# Clostridioides difficile ssb (Single-stranded DNA-binding protein)

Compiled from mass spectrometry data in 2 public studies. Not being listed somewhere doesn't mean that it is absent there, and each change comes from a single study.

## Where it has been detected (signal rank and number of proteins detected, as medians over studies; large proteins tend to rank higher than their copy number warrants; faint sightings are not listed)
• spores  no. 470 of 1100 (1 study)
• cultured cells  no. 900 of 1900 (1 study)

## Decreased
• co-culture with Agathobacter rectalis vs mono-culture — Clostridioides difficile 630 grown anaerobically in mGAM medium — quantified only in mono-culture (n=4)